# Sus scrofa Eukaryotic peptide chain release factor GTP-binding subunit ERF3A isoform 1 (GSPT1)

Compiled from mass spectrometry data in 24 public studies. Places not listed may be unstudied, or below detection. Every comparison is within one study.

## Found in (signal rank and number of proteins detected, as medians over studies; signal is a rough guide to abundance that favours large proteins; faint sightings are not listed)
• granulosa cells — rank 320 of 3700 (2 studies, 110 to 530)
• IPEC-J2 cells — rank 440 of 2000 (1 study)
• pancreatic ductal organoids — rank 880 of 8300 (1 study)
• anterior pituitary cells — rank 840 of 6400 (1 study)
• pancreas — rank 850 of 6500 (2 studies, 610 to 1100)
• IPEC-J2 cells (Sus scrofa with Salmonella enterica) — rank 520 of 2100 (1 study)
• airway leukocytes — rank 690 of 2400 (1 study)
• right atrium — rank 1100 of 5200 (1 study)
• left atrium — rank 1100 of 5200 (1 study)
• jejunum (Sus scrofa domesticus with Porcine epidemic diarrhea virus) — rank 550 of 1300 (1 study)
• left ventricle — rank 1100 of 5000 (1 study)
• right ventricle — rank 1100 of 5000 (1 study)
• cerebral cortex — rank 1100 of 4600 (1 study)
• longissimus dorsi muscle — rank 1200 of 5100 (1 study)
• breast — rank 790 of 2200 (1 study)
• jejunum — rank 620 of 1300 (1 study)
• kidney — rank 1000 of 3300 (1 study)
• endometrium — rank 1300 of 5100 (1 study)
• ileum — rank 1100 of 3300 (1 study)
• artery — rank 880 of 2100 (1 study)
• caudate nucleus — rank 1400 of 5100 (1 study)
• heart left ventricle — rank 1200 of 3500 (1 study)
• lung lower lobe — rank 1200 of 3200 (1 study)
• liver — rank 1600 of 5600 (1 study)
• lung upper lobe — rank 1100 of 2900 (1 study)
• lung — rank 1500 of 4600 (1 study)
• cecum — rank 1400 of 3500 (1 study)
• stomach fundus — rank 1200 of 2400 (1 study)
• lung — rank 1600 of 4200 (2 studies, 1000 to 2100)
• stomach pylorus — rank 1400 of 3000 (1 study)
• peripheral blood mononuclear cells — rank 1300 of 2800 (1 study)
• proximal colon — rank 1500 of 3500 (1 study)
• jejunum — rank 1700 of 3500 (1 study)
• skeletal muscle — rank 1600 of 3000 (1 study)
• distal colon — rank 1900 of 3200 (1 study)
• pituitary gland — rank 3000 of 6400 (1 study)
• duodenum — rank 2300 of 3500 (1 study)